Staphylococcus aureus SAOUHSC_02372 (DUF2750 domain-containing protein)

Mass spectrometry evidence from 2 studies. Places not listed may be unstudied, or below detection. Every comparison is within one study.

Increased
  Staphylococcus aureus NCTC 8325 cells grown in B medium; sorafenib-resistant isolate (1st) vs wild type: 1.6× (n=4)
  Staphylococcus aureus NCTC 8325 cells grown in B medium; sorafenib-resistant isolate (2nd) vs wild type: 1.6× (n=4)
  Staphylococcus aureus USA300 JE2 strains grown in Mueller-Hinton broth; monensin-resistant mutant 2 vs susceptible parent strain: 1.4× (n=2)